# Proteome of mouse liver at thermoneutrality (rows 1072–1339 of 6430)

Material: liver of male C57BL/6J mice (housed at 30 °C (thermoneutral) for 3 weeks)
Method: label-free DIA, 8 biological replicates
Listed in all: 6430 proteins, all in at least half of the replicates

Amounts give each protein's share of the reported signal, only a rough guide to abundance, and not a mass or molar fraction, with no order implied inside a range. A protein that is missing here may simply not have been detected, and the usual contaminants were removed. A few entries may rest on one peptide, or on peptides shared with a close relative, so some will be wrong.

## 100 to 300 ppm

| symbol | accession | name |
| --- | --- | --- |
| Acsf3 | Q3URE1 | Malonate--CoA ligase ACSF3, mitochondrial |
| Actr2 | P61161 | Actin-related protein 2 |
| Gjb1 | P28230 | Gap junction beta-1 protein |
| Hacd3 | Q8K2C9 | Very-long-chain (3R)-3-hydroxyacyl-CoA dehydratase 3 |
| Hnrnpm | Q9D0E1 | Heterogeneous nuclear ribonucleoprotein M |
| Pdap1 | Q3UHX2 | 28 kDa heat- and acid-stable phosphoprotein |

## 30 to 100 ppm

| gene | accession | protein |
| --- | --- | --- |
| A1cf | Q5YD48 | APOBEC1 complementation factor |
| Acacb/Acaca | E9Q4Z2 | Acetyl-CoA carboxylase 2 |
| Acad10 | Q8K370 | Acyl-CoA dehydrogenase family member 10 |
| Acad9 | Q8JZN5 | Complex I assembly factor ACAD9, mitochondrial |
| Acsm3 | Q3UNX5 | Acyl-coenzyme A synthetase ACSM3, mitochondrial |
| Actn1/Actn2 | Q7TPR4 | Alpha-actinin-1 |
| Afmid | Q8K4H1 | Kynurenine formamidase |
| Agpat2 | Q8K3K7 | 1-acyl-sn-glycerol-3-phosphate acyltransferase beta |
| Agpat3 | Q9D517 | 1-acyl-sn-glycerol-3-phosphate acyltransferase gamma |
| Ahsa1 | Q8BK64 | Activator of 90 kDa heat shock protein ATPase homolog 1 |
| Ahsg | P29699 | Alpha-2-HS-glycoprotein |
| Aimp1 | P31230 | Aminoacyl tRNA synthase complex-interacting multifunctional protein 1 |
| Alyref | O08583 | THO complex subunit 4 |
| Aox1 | O54754 | Aldehyde oxidase 1 |
| Ap1b1/Ap2b1 | O35643 | AP-1 complex subunit beta-1 |
| Ap2a1/Ap2a2 | P17426 | AP-2 complex subunit alpha-1 |
| Apeh | Q8R146 | Acylamino-acid-releasing enzyme |
| Apob | E9Q414 | Apolipoprotein B-100 |
| Apoh | Q01339 | Beta-2-glycoprotein 1 |
| Arpc2 | Q9CVB6 | Actin-related protein 2/3 complex subunit 2 |
| Arpc5l | Q9D898 | Actin-related protein 2/3 complex subunit 5-like protein |
| As3mt | Q91WU5 | Arsenite methyltransferase |
| Asgr2 | P24721 | Asialoglycoprotein receptor 2 |
| Asph | Q8BSY0 | Aspartyl/asparaginyl beta-hydroxylase |
| Atad3a | Q925I1 | ATPase family AAA domain-containing protein 3A |
| Atp11c | Q9QZW0 | Phospholipid-transporting ATPase 11C |
| Atp1a2/Atp1a1 | Q6PIE5 | Sodium/potassium-transporting ATPase subunit alpha-2 |
| Atp1b3 | P97370 | Sodium/potassium-transporting ATPase subunit beta-3 |
| Atp2a2 | O55143 | Sarcoplasmic/endoplasmic reticulum calcium ATPase 2 |
| Auh | Q9JLZ3 | Methylglutaconyl-CoA hydratase, mitochondrial |
| Banf1 | O54962 | Barrier-to-autointegration factor |
| Bbox1 | Q924Y0 | Gamma-butyrobetaine dioxygenase |
| Bcap31 | Q61335 | B-cell receptor-associated protein 31 |
| Bpnt1 | Q9Z0S1 | 3'(2'),5'-bisphosphate nucleotidase 1 |
| Btf3 | Q64152 | Transcription factor BTF3 |
| Ca5a | P23589 | Carbonic anhydrase 5A, mitochondrial |
| Caprin1 | Q60865 | Caprin-1 |
| Ccs | Q9WU84 | Copper chaperone for superoxide dismutase |
| Cdv3 | Q4VAA2 | Protein CDV3 |
| Ces2c | Q91WG0 | Acylcarnitine hydrolase |
| Cfh | P06909 | Complement factor H |
| Cisd2 | Q9CQB5 | CDGSH iron-sulfur domain-containing protein 2 |
| Clic4 | Q9QYB1 | Chloride intracellular channel protein 4 |
| Clint1 | Q99KN9 | Clathrin interactor 1 |
| Clpp | O88696 | ATP-dependent Clp protease proteolytic subunit, mitochondrial |
| Clpx | Q9JHS4 | ATP-dependent clpX-like chaperone, mitochondrial |
| Cltb | Q6IRU5 | Clathrin light chain B |
| Cluh | Q5SW19 | Clustered mitochondria protein homolog |
| Col1a2 | Q01149 | Collagen alpha-2(I) chain |
| Copb2 | O55029 | Coatomer subunit beta' |
| Copg1 | Q9QZE5 | Coatomer subunit gamma-1 |
| Copz1 | P61924 | Coatomer subunit zeta-1 |
| Cotl1 | Q9CQI6 | Coactosin-like protein |
| Cpne2/Cpne3 | P59108 | Copine-2 |
| Cpne3 | Q8BT60 | Copine-3 |
| Ctnnb1/Jup | Q02248 | Catenin beta-1 |
| Ctsc | P97821 | Dipeptidyl peptidase 1 |
| Cyp20a1 | Q8BKE6 | Cytochrome P450 20A1 |
| Cyp2j5 | O54749 | Cytochrome P450 2J5 |
| Cyp4a10 | O88833 | Cytochrome P450 4A10 |
| Cyp4a12a | Q91WL5 | Cytochrome P450 4A12A |
| Cyp4f14 | Q9EP75 | Leukotriene-B4 omega-hydroxylase 3 |
| Cyp51a1 | Q8K0C4 | Lanosterol 14-alpha demethylase |
| Cyp7b1 | Q60991 | Cytochrome P450 7B1 |
| Cyp8b1 | O88962 | 7-alpha-hydroxycholest-4-en-3-one 12-alpha-hydroxylase |
| Ddc | O88533 | Aromatic-L-amino-acid decarboxylase |
| Ddx1 | Q91VR5 | ATP-dependent RNA helicase DDX1 |
| Ddx39b | Q9Z1N5 | Spliceosome RNA helicase Ddx39b |
| Ddx3x | Q62167 | ATP-dependent RNA helicase DDX3X |
| Derl1 | Q99J56 | Derlin-1 |
| Dglucy | Q8BH86 | D-glutamate cyclase, mitochondrial |
| Dnaaf1 | Q9D2H9 | Dynein axonemal assembly factor 1 |
| Dnaja2 | Q9QYJ0 | DnaJ homolog subfamily A member 2 |
| Dnm1l | Q8K1M6 | Dynamin-1-like protein |
| Dpp3 | Q99KK7 | Dipeptidyl peptidase 3 |
| Dync1h1 | Q9JHU4 | Cytoplasmic dynein 1 heavy chain 1 |
| Egfr | Q01279 | Epidermal growth factor receptor |
| Eif2s2 | Q99L45 | Eukaryotic translation initiation factor 2 subunit 2 |
| Eif3b | Q8JZQ9 | Eukaryotic translation initiation factor 3 subunit B |
| Eif3c | Q8R1B4 | Eukaryotic translation initiation factor 3 subunit C |
| Eif3f | Q9DCH4 | Eukaryotic translation initiation factor 3 subunit F |
| Eif3j1/Eif3j2 | Q3UGC7 | Eukaryotic translation initiation factor 3 subunit J-A |
| Eif3k | Q9DBZ5 | Eukaryotic translation initiation factor 3 subunit K |
| Eif5 | P59325 | Eukaryotic translation initiation factor 5 |
| Emb | P21995 | Embigin |
| Enpep | P16406 | Glutamyl aminopeptidase |
| Entpd5 | Q9WUZ9 | Ectonucleoside triphosphate diphosphohydrolase 5 |
| Eprs1 | Q8CGC7 | Bifunctional glutamate/proline--tRNA ligase |
| Eps15l1 | Q60902 | Epidermal growth factor receptor substrate 15-like 1 |
| Erap1 | Q9EQH2 | Endoplasmic reticulum aminopeptidase 1 |
| Erp29 | P57759 | Endoplasmic reticulum resident protein 29 |
| F2 | P19221 | Prothrombin |
| Faah | O08914 | Fatty-acid amide hydrolase 1 |
| Fads1 | Q920L1 | Acyl-CoA (8-3)-desaturase |
| Fam136a | Q9CR98 | Protein FAM136A |
| Fam162a | Q9D6U8 | Protein FAM162A |
| Farsa | Q8C0C7 | Phenylalanine--tRNA ligase alpha subunit |
| Farsb | Q9WUA2 | Phenylalanine--tRNA ligase beta subunit |
| Fcgrt | Q61559 | IgG receptor FcRn large subunit p51 |
| Fggy | A2AJL3 | FGGY carbohydrate kinase domain-containing protein |
| Fkbp11 | Q9D1M7 | Peptidyl-prolyl cis-trans isomerase FKBP11 |
| Fn1 | P11276 | Fibronectin |
| Gaa | P70699 | Lysosomal alpha-glucosidase |
| Gatad1 | Q920S3 | GATA zinc finger domain-containing protein 1 |
| Gfer | P56213 | FAD-linked sulfhydryl oxidase ALR |
| Ggcx | Q9QYC7 | Vitamin K-dependent gamma-carboxylase |
| Gm2a | Q60648 | Ganglioside GM2 activator |
| Gmps | Q3THK7 | GMP synthase [glutamine-hydrolyzing] |
| Gna12/Gna13 | P27600 | Guanine nucleotide-binding protein subunit alpha-12 |
| Gne | Q91WG8 | Bifunctional UDP-N-acetylglucosamine 2-epimerase/N-acetylmannosamine kinase |
| Gng12 | Q9DAS9 | Guanine nucleotide-binding protein G(I)/G(S)/G(O) subunit gamma-12 |
| Gpd2 | Q64521 | Glycerol-3-phosphate dehydrogenase, mitochondrial |
| Gspt1 | Q8R050 | Eukaryotic peptide chain release factor GTP-binding subunit ERF3A |
| Gstm4 | Q8R5I6 | Glutathione S-transferase Mu 4 |
| H1-5 | P43276 | Histone H1.5 |
| Hdhd3 | Q9CYW4 | Haloacid dehalogenase-like hydrolase domain-containing protein 3 |
| Hmgb2/Hmgb1 | P30681 | High mobility group protein B2 |
| Hmgcs1 | Q8JZK9 | Hydroxymethylglutaryl-CoA synthase, cytoplasmic |
| Hnmt | Q91VF2 | Histamine N-methyltransferase |
| Hsd17b11 | Q9EQ06 | Estradiol 17-beta-dehydrogenase 11 |
| Hsd17b6 | Q9R092 | 17-beta-hydroxysteroid dehydrogenase type 6 |
| Hsd3b3 | P26150 | 3 beta-hydroxysteroid dehydrogenase/Delta 5-->4-isomerase type 3 |
| Huwe1 | Q7TMY8 | E3 ubiquitin-protein ligase HUWE1 |
| Iars2 | Q8BIJ6 | Isoleucine--tRNA ligase, mitochondrial |
| Ighg1 | P01868 | Ig gamma-1 chain C region secreted form |
| Igkc | P01837 | Immunoglobulin kappa constant |
| Impa1 | O55023 | Inositol monophosphatase 1 |
| Isoc1 | Q91V64 | Isochorismatase domain-containing protein 1 |
| Isoc2a | P85094 | Isochorismatase domain-containing protein 2A |
| Itpa | Q9D892 | Inosine triphosphate pyrophosphatase |
| Kdm1a | Q6ZQ88 | Lysine-specific histone demethylase 1A |
| Khsrp | Q3U0V1 | Far upstream element-binding protein 2 |
| Lgmn | O89017 | Legumain |
| Lonp2 | Q9DBN5 | Lon protease homolog 2, peroxisomal |
| Lrch2 | Q3UMG5 | Leucine-rich repeat and calponin homology domain-containing protein 2 |
| Lrpap1 | P55302 | Alpha-2-macroglobulin receptor-associated protein |
| Lsm3 | P62311 | U6 snRNA-associated Sm-like protein LSm3 |
| Ltf | P08071 | Lactotransferrin |
| Lum | P51885 | Lumican |
| Macrod1 | Q922B1 | ADP-ribose glycohydrolase MACROD1 |
| Mbl2 | P41317 | Mannose-binding protein C |
| Mcee | Q9D1I5 | Methylmalonyl-CoA epimerase, mitochondrial |
| Mgll | O35678 | Monoglyceride lipase |
| Mia3 | Q8BI84 | Transport and Golgi organization protein 1 homolog |
| Mien1 | Q9CQ86 | Migration and invasion enhancer 1 |
| Mlycd | Q99J39 | Malonyl-CoA decarboxylase, mitochondrial |
| Mri1 | Q9CQT1 | Methylthioribose-1-phosphate isomerase |
| mt-Nd3 | P03899 | NADH-ubiquinone oxidoreductase chain 3 |
| Myg1 | Q9JK81 | MYG1 exonuclease |
| Myh10/Myh9 | Q61879 | Myosin-10 |
| Myh14 | Q6URW6 | Myosin-14 |
| Nans | Q99J77 | N-acetylneuraminate-9-phosphate synthase |
| Napa | Q9DB05 | Alpha-soluble NSF attachment protein |
| Ndufa5 | Q9CPP6 | NADH dehydrogenase [ubiquinone] 1 alpha subcomplex subunit 5 |
| Nefl/Vim/Des/… | P08551 | Neurofilament light polypeptide |
| Nipsnap3b | Q9CQE1 | Protein NipSnap homolog 3B |
| Nit1 | Q8VDK1 | Deaminated glutathione amidase |
| Nono | Q99K48 | Non-POU domain-containing octamer-binding protein |
| Npc2 | Q9Z0J0 | NPC intracellular cholesterol transporter 2 |
| Npepl1 | Q6NSR8 | Probable aminopeptidase NPEPL1 |
| Nsfl1c | Q9CZ44 | NSFL1 cofactor p47 |
| Nudc | O35685 | Nuclear migration protein nudC |
| Nudt19 | P11930 | Acyl-coenzyme A diphosphatase NUDT19 |
| Ociad1 | Q9CRD0 | OCIA domain-containing protein 1 |
| Ola1 | Q9CZ30 | Obg-like ATPase 1 |
| Pcbd2 | Q9CZL5 | Pterin-4-alpha-carbinolamine dehydratase 2 |
| Pctp | P53808 | Phosphatidylcholine transfer protein |
| Pcyox1 | Q9CQF9 | Prenylcysteine oxidase 1 |
| Pdcd6ip | Q9WU78 | Programmed cell death 6-interacting protein |
| Pdhx | Q8BKZ9 | Pyruvate dehydrogenase protein X component, mitochondrial |
| Pdzk1 | Q9JIL4 | Na(+)/H(+) exchange regulatory cofactor NHE-RF3 |
| Peak1 | Q69Z38 | Inactive tyrosine-protein kinase PEAK1 |
| Pgp | Q8CHP8 | Glycerol-3-phosphate phosphatase |
| Pgrmc2 | Q80UU9 | Membrane-associated progesterone receptor component 2 |
| Phka2 | Q8BWJ3 | Phosphorylase b kinase regulatory subunit alpha, liver isoform |
| Pik3ap1 | Q9EQ32 | Phosphoinositide 3-kinase adapter protein 1 |
| Plaa | P27612 | Phospholipase A-2-activating protein |
| Plbd2 | Q3TCN2 | Putative phospholipase B-like 2 |
| Plec | Q9QXS1 | Plectin |
| Plin2 | P43883 | Perilipin-2 |
| Ppcs | Q8VDG5 | Phosphopantothenate--cysteine ligase |
| Ppif | Q99KR7 | Peptidyl-prolyl cis-trans isomerase F, mitochondrial |
| Ppm1a | P49443 | Protein phosphatase 1A |
| Ppp2cb/Ppp2ca | P62715 | Serine/threonine-protein phosphatase 2A catalytic subunit beta isoform |
| Prps2/Prps1 | Q9CS42 | Ribose-phosphate pyrophosphokinase 2 |
| Psmb4 | P99026 | Proteasome subunit beta type-4 |
| Psmb5 | O55234 | Proteasome subunit beta type-5 |
| Psmc2 | P46471 | 26S proteasome regulatory subunit 7 |
| Psmc5 | P62196 | 26S proteasome regulatory subunit 8 |
| Psmc6 | P62334 | 26S proteasome regulatory subunit 10B |
| Psmd11 | Q8BG32 | 26S proteasome non-ATPase regulatory subunit 11 |
| Psmd13 | Q9WVJ2 | 26S proteasome non-ATPase regulatory subunit 13 |
| Psmd3 | P14685 | 26S proteasome non-ATPase regulatory subunit 3 |
| Psmd4 | O35226 | 26S proteasome non-ATPase regulatory subunit 4 |
| Psmd6 | Q99JI4 | 26S proteasome non-ATPase regulatory subunit 6 |
| Psmd7 | P26516 | 26S proteasome non-ATPase regulatory subunit 7 |
| Psmd9 | Q9CR00 | 26S proteasome non-ATPase regulatory subunit 9 |
| Ptbp1 | P17225 | Polypyrimidine tract-binding protein 1 |
| Q5EBG8 | Q5EBG8 | Uncharacterized protein C1orf50 homolog |
| Qars1 | Q8BML9 | Glutamine--tRNA ligase |
| Rab15 | Q8K386 | Ras-related protein Rab-15 |
| Rab2a | P53994 | Ras-related protein Rab-2A |
| Rab9a | Q9R0M6 | Ras-related protein Rab-9A |
| Rac1 | P63001 | Ras-related C3 botulinum toxin substrate 1 |
| Ranbp1 | P34022 | Ran-specific GTPase-activating protein |
| Rap1b | Q99JI6 | Ras-related protein Rap-1b |
| Rbbp9 | O88851 | Serine hydrolase RBBP9 |
| Rbp4 | Q00724 | Retinol-binding protein 4 |
| Retsat | Q64FW2 | All-trans-retinol 13,14-reductase |
| Rhot1 | Q8BG51 | Mitochondrial Rho GTPase 1 |
| Rmdn2 | Q8BSE0 | Regulator of microtubule dynamics protein 2 |
| Rps15 | P62843 | Small ribosomal subunit protein uS19 |
| Rtn3 | Q9ES97 | Reticulon-3 |
| Samhd1 | Q60710 | Deoxynucleoside triphosphate triphosphohydrolase SAMHD1 |
| Sarnp | Q9D1J3 | SAP domain-containing ribonucleoprotein |
| Scpep1 | Q920A5 | Retinoid-inducible serine carboxypeptidase |
| Scrn3 | Q3TMH2 | Secernin-3 |
| Sec11a | Q9R0P6 | Signal peptidase complex catalytic subunit SEC11A |
| Sephs1 | Q8BH69 | Selenide, water dikinase 1 |
| Shpk | Q9D5J6 | Sedoheptulokinase |
| Slc22a1 | O08966 | Solute carrier family 22 member 1 |
| Slc22a27 | Q76M72 | Solute carrier family 22 member 27 |
| Slc25a15 | Q9WVD5 | Mitochondrial ornithine transporter 1 |
| Slc25a46 | Q9CQS4 | Mitochondrial outer membrane protein SLC25A46 |
| Slirp | Q9D8T7 | SRA stem-loop-interacting RNA-binding protein, mitochondrial |
| Snrnp70 | Q62376 | U1 small nuclear ribonucleoprotein 70 kDa |
| Snrpe | P62305 | Small nuclear ribonucleoprotein E |
| Snu13 | Q9D0T1 | NHP2-like protein 1 |
| Snx2 | Q9CWK8 | Sorting nexin-2 |
| Snx3 | O70492 | Sorting nexin-3 |
| Ssr3 | Q9DCF9 | Translocon-associated protein subunit gamma |
| Ssr4 | Q62186 | Translocon-associated protein subunit delta |
| Sts | P50427 | Steryl-sulfatase |
| Sumo2/Sumo3 | P61957 | Small ubiquitin-related modifier 2 |
| Tardbp | Q921F2 | TAR DNA-binding protein 43 |
| Tfam | P40630 | Transcription factor A, mitochondrial |
| Thnsl2 | Q80W22 | Threonine synthase-like 2 |
| Timm44 | O35857 | Mitochondrial import inner membrane translocase subunit TIM44 |
| Tln1 | P26039 | Talin-1 |
| Tmem256 | Q5F285 | Transmembrane protein 256 |
| Tmem33 | Q9CR67 | Transmembrane protein 33 |
| Tmpo | Q61029 | Lamina-associated polypeptide 2, isoforms beta/delta/epsilon/gamma |
| Tmtc1 | Q3UV71 | Protein O-mannosyl-transferase TMTC1 |
| Tomm70 | Q9CZW5 | Mitochondrial import receptor subunit TOM70 |
| Tpd52l2 | Q9CYZ2 | Tumor protein D54 |
| Tpm4 | Q6IRU2 | Tropomyosin alpha-4 chain |
| Txndc12 | Q9CQU0 | Thioredoxin domain-containing protein 12 |
| Txnrd2 | Q9JLT4 | Thioredoxin reductase 2, mitochondrial |
| Ube2d3/Ube2d2 | P61079 | Ubiquitin-conjugating enzyme E2 D3 |
| Uchl3 | Q9JKB1 | Ubiquitin carboxyl-terminal hydrolase isozyme L3 |
| Upf1 | Q9EPU0 | Regulator of nonsense transcripts 1 |
| Urad | Q283N4 | 2-oxo-4-hydroxy-4-carboxy-5-ureidoimidazoline decarboxylase |
| Urod | P70697 | Uroporphyrinogen decarboxylase |
| Uso1 | Q9Z1Z0 | General vesicular transport factor p115 |
| Vars1 | Q9Z1Q9 | Valine--tRNA ligase |
| Vps26a/Vps26b | P40336 | Vacuolar protein sorting-associated protein 26A |
| Vps35 | Q9EQH3 | Vacuolar protein sorting-associated protein 35 |
| Vwa5a | Q99KC8 | von Willebrand factor A domain-containing protein 5A |
| Yars1 | Q91WQ3 | Tyrosine--tRNA ligase, cytoplasmic |
| Ywhab | Q9CQV8 | 14-3-3 protein beta/alpha |
| Ywhaq | P68254 | 14-3-3 protein theta |
| Zzef1 | Q5SSH7 | Zinc finger ZZ-type and EF-hand domain-containing protein 1 |